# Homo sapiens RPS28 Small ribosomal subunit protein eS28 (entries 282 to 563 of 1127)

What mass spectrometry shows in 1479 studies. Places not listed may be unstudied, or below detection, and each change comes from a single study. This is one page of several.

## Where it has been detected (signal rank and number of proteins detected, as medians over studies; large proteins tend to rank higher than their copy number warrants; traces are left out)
- MKN cells [rank 300 of 2200 (1 study)]
- cortical plate [rank 320 of 2600 (1 study)]
- PL45 cells [rank 320 of 2500 (1 study)]
- NCI-H1975 cells [rank 470 of 5500 (2 studies, 100 to 840)]
- DLD-1 cells [rank 400 of 3800 (9 studies, middle half 200 to 530)]
- aortic endothelial cells [rank 510 of 6100 (2 studies, 220 to 790)]
- MOLT-16 cells [rank 380 of 3400 (1 study)]
- intermediate monocytes [rank 420 of 4100 (1 study)]
- 22Rv1 cells [rank 460 of 5100 (9 studies, middle half 180 to 600)]
- P12-ICHIKAWA cells [rank 380 of 3300 (1 study)]
- thymus [rank 360 of 3100 (1 study)]
- A549 cells [rank 520 of 6200 (30 studies, middle half 360 to 1100)]
- intrahepatic cholangiocarcinoma cell lines [rank 340 of 2700 (1 study)]
- RKO cells [rank 480 of 5200 (9 studies, middle half 390 to 750)]
- anterior lens capsule [rank 490 of 5500 (1 study)]
- breast tumor [rank 380 of 3200 (9 studies, middle half 250 to 800)]
- HPB-ALL cells [rank 380 of 3200 (1 study)]
- THP-1 cells (Homo sapiens with Mycobacterium marinum) [rank 370 of 3100 (1 study)]
- RPE1 cells [rank 370 of 3000 (5 studies, 330 to 1500)]
- spleen [rank 380 of 3200 (1 study)]
- breast lobules [rank 200 of 900 (1 study)]
- CD34+ hematopoietic stem/progenitor cells [rank 560 of 7000 (1 study)]
- MCF7 cells [rank 440 of 4200 (35 studies, middle half 180 to 660)]
- PC-3 and PC-3M cells [rank 350 of 2600 (1 study)]
- perirhinal cortex [rank 480 of 4900 (1 study)]
- EOL-1 cells [rank 520 of 5900 (1 study)]
- cerebellar white matter [rank 200 of 890 (1 study)]
- HCT116 cells [rank 490 of 5100 (32 studies, middle half 320 to 900)]
- SaOS-2 cells [rank 510 of 5400 (2 studies, 100 to 910)]
- NB4 cells [rank 480 of 4900 (2 studies, 370 to 600)]
- bone marrow [rank 430 of 3800 (2 studies, 410 to 460)]
- coronary artery smooth muscle cells [rank 420 of 3600 (2 studies, 410 to 430)]
- dorsal subventricular zone [rank 200 of 770 (1 study)]
- vertebra [rank 540 of 5700 (1 study)]
- 143B cells [rank 480 of 4500 (1 study)]
- PC-3 cells [rank 580 of 6600 (8 studies, middle half 420 to 830)]
- entorhinal cortex [rank 490 of 4800 (1 study)]
- hCMEC/D3 cells [rank 530 of 5500 (2 studies, 210 to 840)]
- embryonic stem cells [rank 600 of 7100 (6 studies, 160 to 2300)]
- medulloblastoma [rank 630 of 7700 (2 studies, 580 to 680)]
- UT-7 cells [rank 550 of 5900 (1 study)]
- primary hepatocytes [rank 510 of 4900 (3 studies, 460 to 650)]
- DKFZ-BT40 cells [rank 540 of 5600 (1 study)]
- skeletal muscle myotubes [rank 430 of 3600 (1 study)]
- iPSC-derived microglia [rank 590 of 6500 (3 studies, 350 to 1400)]
- frontal lobe [rank 400 of 3000 (1 study)]
- cardiac fibroblasts [rank 410 of 3200 (2 studies, 290 to 530)]
- gastric cancer cell lines [rank 630 of 7500 (1 study)]
- monocyte-derived mature dendritic cells (Homo sapiens with Human alphaherpesvirus 1) [rank 460 of 3900 (1 study)]
- lung [rank 460 of 3900 (8 studies, middle half 390 to 580)]
- tumor interstitial fluid [rank 350 of 2200 (1 study)]
- BT-549 cells [rank 570 of 5900 (4 studies, 180 to 1600)]
- EA.hy926 cells [rank 660 of 7900 (2 studies, 220 to 1100)]
- colorectal cancer organoids [rank 500 of 4600 (4 studies, 460 to 2200)]
- granulosa cells [rank 470 of 4000 (4 studies, 190 to 1100)]
- 786-O cells [rank 300 of 1600 (3 studies, 220 to 360)]
- choroid plexus organoids [rank 590 of 6300 (1 study)]
- neural stem cells [rank 690 of 8400 (2 studies, 260 to 1100)]
- SK-N-SH cells (Homo sapiens with West Nile virus) [rank 430 of 3200 (1 study)]
- ALL-SIL cells [rank 430 of 3300 (1 study)]
- bronchial epithelial cells [rank 460 of 3700 (3 studies, 220 to 940)]
- SIG-M5 cells [rank 580 of 5800 (1 study)]
- LOUCY cells [rank 460 of 3600 (1 study)]
- IMR-32 cells [rank 430 of 3200 (1 study)]
- colon goblet cells [rank 630 of 6800 (1 study)]
- SW48 cells [rank 450 of 3400 (1 study)]
- skin tumor [rank 620 of 6500 (1 study)]
- CD4+ T cells [rank 560 of 5200 (4 studies, 61 to 650)]
- glioblastoma [rank 450 of 3400 (8 studies, middle half 130 to 680)]
- ventricular zone [rank 400 of 2600 (1 study)]
- medulloblastoma tumor [rank 710 of 8300 (1 study)]
- endometrium [rank 490 of 4000 (1 study)]
- AML blasts [rank 590 of 5800 (2 studies, 280 to 910)]
- 2-cell embryo [rank 610 of 6100 (1 study)]
- ECRF24 cells [rank 450 of 3300 (1 study)]
- luminal progenitor cells [rank 600 of 5800 (1 study)]
- HPAF-II cells [rank 480 of 3800 (2 studies, 440 to 530)]
- peripheral blood leukocytes [rank 500 of 4100 (1 study)]
- Ewing sarcoma cells [rank 680 of 7300 (1 study)]
- THP-1 cells (Homo sapiens with Semliki Forest virus) [rank 560 of 4900 (1 study)]
- WPMY-1 cells [rank 440 of 3100 (1 study)]
- bone marrow reticulocytes [rank 330 of 1700 (1 study)]
- KMS-34 cells [rank 550 of 4700 (1 study)]
- ACH-3P cells [rank 410 of 2600 (1 study)]
- ERα-CALUX cells [rank 550 of 4700 (1 study)]
- placenta [rank 320 of 1600 (3 studies, 240 to 360)]
- HPDE cells [rank 400 of 2500 (1 study)]
- SKM-1 cells [rank 630 of 6000 (1 study)]
- melanoma [rank 690 of 7300 (3 studies, 67 to 1300)]
- ACHN cells [rank 480 of 3400 (1 study)]
- induced hepatocytes [rank 620 of 5900 (1 study)]
- hepatic progenitor cells [rank 470 of 3400 (1 study)]
- NUGC cells [rank 390 of 2200 (1 study)]
- neuroblastoma cells [rank 390 of 2300 (2 studies, 100 to 680)]
- MM6 cells [rank 630 of 5900 (1 study)]
- RH36 cells [rank 530 of 4300 (1 study)]
- striatum [rank 240 of 840 (1 study)]
- SK-N-SH cells [rank 480 of 3300 (1 study)]
- MRC-5 cells [rank 490 of 3500 (3 studies, 350 to 1300)]
- PEER cells [rank 480 of 3400 (1 study)]
- BEAS-2B cells [rank 420 of 2500 (3 studies, 210 to 570)]
- patient-derived glioblastoma cells [rank 530 of 4100 (1 study)]
- Hs 766T cells [rank 410 of 2400 (2 studies, 380 to 430)]
- CA1 region of hippocampus [rank 610 of 5300 (1 study)]
- SUIT-2 cells [rank 400 of 2300 (2 studies, 390 to 410)]
- ovarian tumor [rank 720 of 7300 (3 studies, 480 to 940)]
- differentiated neurons [rank 480 of 3200 (1 study)]
- OCI-AML5 cells [rank 650 of 5900 (1 study)]
- colon [rank 550 of 4300 (9 studies, middle half 400 to 870)]
- BT40 cells [rank 580 of 4600 (1 study)]
- intestinal epithelial cell monolayers [rank 620 of 5500 (1 study)]
- JeKo-1 cells [rank 630 of 5500 (1 study)]
- C1R cells [rank 400 of 2200 (1 study)]
- SW1463 cells [rank 790 of 8600 (1 study)]
- KG-1a cells [rank 660 of 6000 (1 study)]
- ileum [rank 510 of 3500 (1 study)]
- SK-MEL-239 cells [rank 590 of 4700 (1 study)]
- RS4;11 cells [rank 660 of 5800 (1 study)]
- RPTEC/TERT1 cells [rank 500 of 3300 (2 studies, 400 to 600)]
- U251 cells [rank 640 of 5400 (3 studies, 390 to 820)]
- Caki-1 cells [rank 410 of 2200 (3 studies, 230 to 420)]
- trophoblast stem cells [rank 630 of 5200 (2 studies, 130 to 1100)]
- MDA-MB-436 cells [rank 350 of 1600 (1 study)]
- Caki-2 cells [rank 400 of 2100 (2 studies, 330 to 470)]
- memory T cells [rank 650 of 5500 (1 study)]
- H1688 cells [rank 410 of 2200 (1 study)]
- ReN-derived astrocytes [rank 420 of 2300 (1 study)]
- HUVEC [rank 680 of 6000 (7 studies, 130 to 2400)]
- lung tumor [rank 600 of 4700 (5 studies, 140 to 3000)]
- SK-N-SH cells (Homo sapiens with Japanese encephalitis virus) [rank 500 of 3200 (1 study)]
- KARPAS-45 cells [rank 510 of 3400 (1 study)]
- HFF-1 cells (Homo sapiens with Monkeypox virus) [rank 490 of 3000 (1 study)]
- VCaP cells [rank 700 of 6300 (2 studies, 510 to 890)]
- SEM cells [rank 800 of 8100 (1 study)]
- Burkitt lymphoma tumor [rank 620 of 4900 (1 study)]
- HaCaT cells [rank 510 of 3200 (8 studies, middle half 250 to 560)]
- PEO1 cells [rank 710 of 6300 (1 study)]
- colorectal tumor [rank 570 of 4000 (5 studies, 390 to 1000)]
- THP-1 macrophages [rank 510 of 3200 (11 studies, middle half 210 to 760)]
- MKN45 cells [rank 440 of 2400 (1 study)]
- PNT1A cells [rank 660 of 5300 (1 study)]
- hepatic stellate cells [rank 720 of 6400 (1 study)]
- HL-60 cells [rank 660 of 5400 (5 studies, 89 to 3000)]
- myocardium [rank 480 of 2800 (1 study)]
- HSB-2 cells [rank 520 of 3300 (1 study)]
- podocytes [rank 470 of 2700 (2 studies, 340 to 610)]
- mature monocyte-derived dendritic cells [rank 570 of 3800 (1 study)]
- NCI-H292 cells [rank 410 of 2000 (1 study)]
- spinal cord [rank 270 of 820 (1 study)]
- oral squamous cell carcinoma tissue [rank 380 of 1700 (1 study)]
- SK-N-BE(2) cells [rank 760 of 6600 (2 studies, 640 to 880)]
- pancreatic stellate cells [rank 300 of 1000 (1 study)]
- SET-2 cells [rank 720 of 5900 (1 study)]
- testicular peritubular cells [rank 480 of 2600 (2 studies, 180 to 780)]
- diffuse intrinsic pontine glioma cells [rank 480 of 2600 (1 study)]
- PLB-985 cells [rank 730 of 5900 (1 study)]
- Capan-2 cells [rank 460 of 2400 (3 studies, 370 to 590)]
- skin [rank 510 of 2900 (11 studies, middle half 350 to 1100)]
- ME-1 cells [rank 720 of 5800 (1 study)]
- Hs 578T cells [rank 720 of 5600 (2 studies, 680 to 750)]
- H4 neuroglioma cells [rank 560 of 3500 (1 study)]
- OE33 cells [rank 650 of 4600 (2 studies, 340 to 950)]
- hepatocyte spheroids [rank 540 of 3200 (3 studies, 500 to 1500)]
- aortic valve [rank 590 of 3800 (1 study)]
- LS180 cells [rank 1000 of 11000 (1 study)]
- HFF-1 cells [rank 670 of 4700 (4 studies, 190 to 730)]
- epidermis [rank 420 of 1900 (3 studies, 200 to 430)]
- SiHa cells (Homo sapiens with Human papillomavirus type 16) [rank 610 of 3900 (1 study)]
- GAMG cells [rank 820 of 7000 (2 studies, 580 to 1100)]
- KG-1 cells [rank 770 of 6000 (1 study)]
- glomeruli [rank 620 of 3800 (2 studies, 390 to 840)]
- SGBS preadipocytes [rank 510 of 2600 (1 study)]
- mature monocyte-derived dendritic cells (Homo sapiens with human herpesvirus 1) [rank 610 of 3800 (1 study)]
- HBEC3-KT cells [rank 680 of 4600 (1 study)]
- CD8+ T cells [rank 520 of 2600 (3 studies, 430 to 1900)]
- SK-N-BE(2) cells (Homo sapiens with Human alphaherpesvirus 3) [rank 760 of 5600 (1 study)]
- reticulocytes [rank 350 of 1200 (1 study)]
- lung airway cells [rank 390 of 1500 (1 study)]
- LM3 cells [rank 740 of 5300 (1 study)]
- NCI-H660 cells [rank 990 of 9500 (1 study)]
- astrocytes (Homo sapiens with Human immunodeficiency virus 1 with Severe acute respiratory syndrome coronavirus 2) [rank 760 of 5600 (1 study)]
- SW480 and SW620 cells [rank 620 of 3700 (1 study)]
- H226 cells [rank 570 of 3100 (1 study)]
- PANC-1 and stellate cell co-culture [rank 480 of 2200 (1 study)]
- pelvis [rank 760 of 5400 (1 study)]
- WM-266-4 cells [rank 510 of 2500 (1 study)]
- HFE cells [rank 420 of 1700 (1 study)]
- ovary [rank 630 of 3600 (2 studies, 360 to 910)]
- iPSC-derived macrophages [rank 710 of 4500 (4 studies, 240 to 920)]
- peripheral blood leukemia cells [rank 800 of 5600 (3 studies, 500 to 920)]
- DKFZ-BT66 cells [rank 800 of 5700 (1 study)]
- WaGa cells (Homo sapiens with Merkel cell polyomavirus) [rank 690 of 4200 (1 study)]
- astrocytes (Homo sapiens with Severe acute respiratory syndrome coronavirus 2) [rank 800 of 5600 (1 study)]
- meningioma [rank 500 of 2100 (1 study)]
- SCC61 cells [rank 620 of 3300 (1 study)]
- Mono-Mac-6 cells [rank 840 of 6000 (1 study)]
- ascending colon [rank 520 of 2300 (1 study)]
- subplate [rank 310 of 830 (1 study)]
- prostate [rank 440 of 1600 (4 studies, 340 to 1100)]
- HPAC cells [rank 540 of 2400 (3 studies, 360 to 2300)]
- left ventricle myocardium [rank 580 of 2800 (1 study)]
- AsPC-1 cells [rank 690 of 4000 (3 studies, 460 to 2500)]
- bone marrow leukemic blasts [rank 510 of 2200 (1 study)]
- Ishikawa cells [rank 810 of 5400 (2 studies, 450 to 1200)]
- Kasumi-1 cells [rank 740 of 4500 (3 studies, 150 to 840)]
- MKL-1 cells (Homo sapiens with Merkel cell polyomavirus) [rank 700 of 3900 (1 study)]
- bronchial epithelial cells (Homo sapiens with Severe acute respiratory syndrome-related coronavirus) [rank 840 of 5400 (1 study)]
- small intestine epithelium [rank 340 of 890 (1 study)]
- HepAD38 cells [rank 760 of 4400 (1 study)]
- endometrial stromal cells [rank 410 of 1300 (1 study)]
- tear fluid [rank 600 of 2700 (6 studies, 490 to 1800)]
- PL-21 cells [rank 870 of 5700 (1 study)]
- cerebral organoids [rank 840 of 5400 (9 studies, middle half 400 to 1200)]
- kidney [rank 630 of 3000 (7 studies, 490 to 2300)]
- naive T cells [rank 860 of 5400 (1 study)]
- soleus muscle [rank 800 of 4700 (2 studies, 460 to 1100)]
- pancreatic tumor epithelium [rank 660 of 3200 (1 study)]
- CD3+ T cells [rank 650 of 3100 (1 study)]
- ML-2 cells [rank 900 of 5800 (1 study)]
- CFPAC-1 cells [rank 550 of 2200 (2 studies, 510 to 600)]
- conventional CD4+ T cells [rank 650 of 3000 (1 study)]
- myoblasts [rank 610 of 2700 (2 studies, 400 to 830)]
- hepatocytes [rank 710 of 3500 (7 studies, 190 to 1300)]
- low-density neutrophils [rank 680 of 3200 (1 study)]
- Hs68 cells [rank 410 of 1200 (1 study)]
- A549 cells (Homo sapiens with Severe acute respiratory syndrome coronavirus 2) [rank 770 of 4100 (4 studies, 200 to 1900)]
- KM12 cells [rank 900 of 5500 (2 studies, 38 to 1800)]
- HFF-1 cells (Homo sapiens with Human betaherpesvirus 5) [rank 870 of 5100 (1 study)]
- ARPE-19 cells [rank 990 of 6600 (2 studies, 190 to 1800)]
- seminal vesicle [rank 520 of 1800 (1 study)]
- neural stem cell spheroids [rank 630 of 2600 (1 study)]
- brown adipocytes [rank 680 of 3100 (1 study)]
- iPSC-derived cardiac cells [rank 1000 of 6800 (1 study)]
- NB1 cells [rank 1100 of 8300 (2 studies, 260 to 2000)]
- HSMM-C3 cells [rank 800 of 4100 (1 study)]
- NUGC-4 cells [rank 600 of 2300 (1 study)]
- regulatory T cells [rank 690 of 3100 (1 study)]
- CD8+ T cell clones [rank 670 of 2800 (1 study)]
- differentiated SH-SY5Y cells [rank 460 of 1300 (1 study)]
- monocyte-derived macrophages [rank 830 of 4300 (9 studies, middle half 660 to 960)]
- breast cell lines [rank 610 of 2300 (1 study)]
- PeTa cells [rank 760 of 3700 (1 study)]
- 3D intestinal model [rank 420 of 1100 (1 study)]
- activated CD4+ T cells [rank 740 of 3400 (1 study)]
- HFFF2 cells (Homo sapiens with Human betaherpesvirus 5) [rank 1000 of 6800 (1 study)]
- BT-20 cells [rank 990 of 6000 (2 studies, 130 to 1800)]
- bone marrow plasma cells [rank 890 of 4900 (2 studies, 300 to 1500)]
- carotid atherosclerotic plaque [rank 700 of 3000 (2 studies, 640 to 760)]
- EGI-1 cells [rank 970 of 5800 (1 study)]
- umbilical cord blood [rank 600 of 2200 (1 study)]
- cortex-derived Silk-Ovarioids [rank 310 of 580 (1 study)]
- meibomian gland carcinoma cells [rank 790 of 3800 (1 study)]
- liver [rank 890 of 4700 (20 studies, middle half 520 to 1500)]
- kidney tubular epithelial cells [rank 1200 of 9200 (1 study)]
- SKOV3-IP1 cells [rank 1000 of 6300 (1 study)]
- T24 cells [rank 860 of 4400 (4 studies, 660 to 1100)]
- MO3.13 cells [rank 560 of 1800 (2 studies, 550 to 560)]
- KBM-7 cells [rank 1100 of 7500 (1 study)]
- Calu-3 cells [rank 1100 of 7400 (2 studies, 170 to 2100)]
- amniotic fluid cells [rank 620 of 2200 (2 studies, 130 to 1100)]
- nasal mucosa [rank 820 of 4000 (1 study)]
- cortical neurons [rank 610 of 2200 (1 study)]
- medulla-derived Silk-Ovarioids [rank 320 of 580 (1 study)]
- skeletal muscle [rank 680 of 2600 (12 studies, middle half 560 to 1100)]
- glioblastoma tumor [rank 750 of 3100 (1 study)]
- H1792 cells [rank 720 of 2900 (1 study)]
- U2OS cells [rank 950 of 5000 (19 studies, middle half 220 to 1500)]
- sensorimotor cortex [rank 770 of 3200 (1 study)]
- tumor-associated macrophages [rank 930 of 4700 (2 studies, 490 to 1400)]
- thyroid [rank 600 of 1900 (2 studies, 510 to 700)]
- semen [rank 580 of 1800 (1 study)]
- pericytes (Homo sapiens with Human immunodeficiency virus 1 with Severe acute respiratory syndrome coronavirus 2) [rank 1100 of 6500 (1 study)]
- olfactory mucosa [rank 800 of 3300 (1 study)]
- breast [rank 660 of 2300 (6 studies, 150 to 1200)]
- pericytes (Homo sapiens with Severe acute respiratory syndrome coronavirus 2) [rank 1100 of 6500 (1 study)]
- muscle-tendon tissue [rank 770 of 3000 (1 study)]
- dorsolateral prefrontal cortex [rank 750 of 2800 (1 study)]
- MCF7-TR cells [rank 500 of 1300 (1 study)]
- UM-UC-3 cells [rank 1000 of 5200 (1 study)]
- SQ20B cells [rank 800 of 3200 (1 study)]
- HFFF2 cells [rank 1200 of 6700 (1 study)]
- dentate gyrus [rank 980 of 4900 (1 study)]